# PAFAH1B1, Platelet-activating factor acetylhydrolase IB subunit alpha, Equus caballus [A0A3Q2GUP3]

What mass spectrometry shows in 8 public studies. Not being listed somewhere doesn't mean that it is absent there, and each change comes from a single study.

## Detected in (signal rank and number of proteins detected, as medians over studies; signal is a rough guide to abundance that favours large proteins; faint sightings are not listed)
- common digital extensor tendon | rank 400 of 3800 (1 study)
- superficial digital flexor tendon | rank 440 of 4600 (1 study)
- deep digital flexor tendon | rank 510 of 3900 (1 study)
- right atrium | rank 590 of 3900 (2 studies, 510 to 680)
- right ventricle | rank 680 of 4600 (1 study)
- left atrium | rank 560 of 3100 (3 studies, 470 to 630)
- left ventricle | rank 650 of 3600 (2 studies, 490 to 820)
- dental pulp | rank 330 of 880 (1 study)
- articular cartilage | rank 660 of 3000 (1 study)
- myofibroblasts | rank 700 of 3200 (1 study)
- endometrium | rank 730 of 2000 (1 study)